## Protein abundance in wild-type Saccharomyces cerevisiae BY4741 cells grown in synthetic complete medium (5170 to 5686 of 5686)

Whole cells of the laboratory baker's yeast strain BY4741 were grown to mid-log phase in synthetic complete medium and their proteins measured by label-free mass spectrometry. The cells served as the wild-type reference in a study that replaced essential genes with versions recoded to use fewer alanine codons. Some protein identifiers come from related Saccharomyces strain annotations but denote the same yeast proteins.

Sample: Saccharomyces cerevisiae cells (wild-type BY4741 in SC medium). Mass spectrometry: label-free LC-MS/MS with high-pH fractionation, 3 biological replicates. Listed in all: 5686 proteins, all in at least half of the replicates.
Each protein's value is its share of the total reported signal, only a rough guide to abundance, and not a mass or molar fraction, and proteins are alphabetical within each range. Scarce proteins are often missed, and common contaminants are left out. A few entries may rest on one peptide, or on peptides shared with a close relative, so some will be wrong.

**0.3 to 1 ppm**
ACK1_2; AHC2; AI2; AIM4; APP1; ARP6; ASA1; ASE1; ASF1; ASI2; ATG36; ATS1.
AVT5; AWRI1631_124640; BIR1; BMT2; BMT5; BRL1_2; BUB2; BUB3; BUD22; BUD6; CAX4; CCA1.
CCZ1; CDC13; CDC15; CDC45; CEF1; CEX1_2; CHL1; CLB1; CLN1; CNN1; COX10; COX18.
COX3; CPP2; CPR8; CSI1; CSS3; CTF19; CTF3; CTS1; CUP2; CWC2; CWC24; CYC8.
DCG1; DOT1; DSC2; DSF2; EC1118_1L10_2410g; ECM19; ECM3; EGT2; ELG1; ERG28; ESBP6; ESL1.
FAR1; FAR7; FUR4; GAL80; GEP5; GLG1; GMC1; GRS66_004609; GRS66_007812; GUD1; GYP1; HAP1.
HAP1_2; HOB2; HOS1; HOT1; HTL1; IMA1; IMD4_2; INP1; IQG1; IRC3; IST3; ISU2.
ISY1; JHD2; JID1; K7_RGA1; K7_SLM3; KAR1; KAR4; KEX2; KIP2; KKQ8_2; LAM4; LEO1.
LPL1; LRS4; MCD1; MCM22; MDM1; MET1; MGL2; MIP1; MRM2; MRX1_2; MRX4; MRX5.
MRX5_2; MRX6; MTC4; MUB1; MUP1; NBP1; NEM1; NHX1; NIS1; NKP2; NMD2; NSE5.
NSL1; NST1; NTO1; NVJ1_2; OAF3; ORC2; ORC2_2; PAD1; PDC5; PDC6; PET130; PET494.
PEX10; PEX15; PEX2; PEX32; PHO80; PIF1; POG1; PRM4; PRY1; PSD2; PSF1; PSO2.
PSY3; PTH1; PTP3_2; PTR3; PZF1; RAD10; RAD16; RAD30; RAD61; RAX2; RGA1; RIM13.
RIT1; RLF2_3; RMI1; RNH1; ROM1; RPC31; RRG8; RRN10; RRN5; RRN9; RTC6; SAK1.
SAW1; SBE2; SCD5; SCRG_00786; SCRG_03375; SET3; SIP5; SIZ1_2; SKS1; SLD5; SLG1; SLX8.
SND1; SNF11; SNF5_2; SNF8; SNU23_2; SPC29; SPO12; SPT10; SPT2_1; SRC1_2; SRO77; SRS2.
SSF2; SSK1; STB5; TAF8_2; TDA11; TEC1; TEL2_2; TFC3_4; THI3; THI72; TMS1; TPO2.
TSC11; TUL1; TUS1_2; UAF30; ULS1_3; VAB2; VEL1; VHC1; VHR2; VHS3; VIN7_1219; VIN7_1863.
VIN7_2104; VIN7_5445; VIN7_5827; VIN7_5836; VIN7_6202; VIN7_6508; VIN7_6840; VIN7_7036; VIN7_7062; VIN7_7372; VIN7_7810; VIN7_7988.
VIN7_8197; VIN7_8341; VIN7_8556; VIN7_8666; VIN7_8739; VIN7_8859; VIN7_9379; VIN7_9674; VIN7_9876; VIN7_9906; VPS33; VPS72.
XRS2; XYL2; YAP6; YBL081W; YBR230W-A; YDL180W; YDR018C; YEA6; YEH1; YEH1_2; YEL1; YGR016W.
YGR053C; YHB1_2; YHL008C; YHL026C; YIL001W; YIL161W; YJL132W; YJL193W; YJR039W; YLL054C; YLR173W; YLR271W.
YLR278C; YOL036W; YOL159C-A; YOR097C; YOX1; YPL150W; YPL229W; YPL264C; YPR114W; YRR1; YTH1.

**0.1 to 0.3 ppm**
AAC3; AI4; AIM11; ANY1; ARV1; ASH1; ATG16; ATP22; AVL9_2; AWRI1631_40470; AWRI1631_44090; BCK2; BOP3; BSD2; CBK1; CBS1; CDC10; CENPK1137D_3250; CIN5; COX16_2; CPP3; CRT10; DLS1; DSS4_2; EAF7; EC1118_1B15_3312g; ECM27.
ECM5; ESL1_2; EUC1; FEX1; FIG4; FIR1; FMP23; FRE7; FRT1; GRC3; GRS66_011245; HMI1; HNT3; HOF1_3; HOT13; JHD1; K7_DDC1; K7_YIL064W; KIP1; LEE1; MAL13; MCM21; MDM31; MDM32; MDM34; MEC3; MET31.
MFT1; MKK1; MME1; MMP1; MON1; MRK1; MSS1; MVB12; NCA3; NEJ1; NFI1; NGK1; NRG1; NTR2; ORC1; PCI8; PCL10; PDC6_2; PDR15; PDS1; PEP7; PET20; PEX27; PIG2; PLB2_2; PLB3; PST1.
RAD26_1; RAD55; RFM1; RGL1; RLM1; ROG3; RPR2; RTC4; SAK1_2; SCRG_02674; SCRG_04673; SCW11; SED1; SHE1; SHU1; SIM1; SLD3; SLP1; SMC6_3; SMX2; SNT309; SOM1; SPO73; SPP1_2; SQS1; SSP1; STP1.
SWC7; TDP1; TFS1_2; TOP2; TPC1; TRE2; TRE2_2; TYE7; ULP2; URC2; VHR1; VIN7_10100; VIN7_10135; VIN7_3785; VIN7_5689; VIN7_5748; VIN7_6010; VIN7_7636; VIN7_9091; VIN7_9798; VPS41; VPS72_2; YEF1; YEL025C; YJR107C-A; YJR141W; YKR011C.
YLR036C; YLR419W; YNG2; YNL095C; YNR048W; YNR061C; YOL114C; YOR342C; YPL034W; YPQ2; YPT10_1; YRF1-3.

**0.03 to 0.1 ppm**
ALK2; ATG31; AVO2; BOR1; BUD8; CENPK1137D_1065; COS7; CSR1.
CWC24_2; DBF4; DSN1; DXO1; EAT1; ELM1; EXO5; FAF1.
GIS4; GLD1; GPR1; GRS66_009646; ICS2; IPK1; IRS4; IRS4_2.
IZH3; K7_DED81b; MAC1; MAD3; MAK10_2; MCM2_2; MDJ2; MFG1.
MIM2; MNN14; MPC54; MRS2; MRX8; MSA2; MTH1; NDD1.
NGL3; NRM1; NSI1; NSL1_2; NTG2; NTH2; PRY2; RDR1.
RMP1; ROG1; RRG1; RTR2; SCM3; SCY_0746; SEC59; SGS1.
SHU2; SKO1_2; SLM3; SLX5; SRF1; STP4; SUN4; SUT1.
SWF1; SWR1_2; SYT1; TAD3_2; TAF7; TAX4_2; TOM7; TVP15.
UCC1; VHS1; VIN7_6312; VIN7_7720; VIN7_7728; VIN7_8151; VPS20; WSC2_1.
YBR138C; YCL049C; YDR306C; YEN1; YFR006W; YGL194C-A; YJL206C; YLR146W-A.
YMR181C; YOL075C; YOS1; YPR003C; YPT11; YSP3.

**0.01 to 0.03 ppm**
GRS66_010021.